## Trehalase (TREH) in Homo sapiens

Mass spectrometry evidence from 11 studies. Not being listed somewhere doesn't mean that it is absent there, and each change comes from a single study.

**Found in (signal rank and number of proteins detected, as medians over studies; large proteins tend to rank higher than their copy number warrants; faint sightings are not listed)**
  stool — rank 170 of 370 (1 study)
  feces (microbial community with Homo sapiens) — rank 210 of 550 (1 study)
  feces — rank 310 of 610 (1 study)
  intestine — rank 770 of 2200 (1 study)
  bile — rank 770 of 2000 (2 studies, 650 to 900)
  kidney tubulointerstitium — rank 1400 of 6800 (1 study)
  jejunal enterocytes — rank 2300 of 6200 (1 study)
  jejunal mucosa — rank 2400 of 6400 (1 study)
  kidney cortex — rank 2500 of 6200 (1 study)

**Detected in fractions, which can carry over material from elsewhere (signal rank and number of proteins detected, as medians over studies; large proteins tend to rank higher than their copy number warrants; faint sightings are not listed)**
  amniotic fluid, extracellular vesicles — rank 500 of 4100 (2 studies, 280 to 720)

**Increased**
  human jejunal enteroids derived from adult stem cells; apical-out suspension culture vs Matrigel culture, both in differentiation medium for 6 days: 4.4x (n=4)

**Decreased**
  extracellular vesicles isolated from human amniotic fluid; term vs second trimester gestation: 20x (n=6)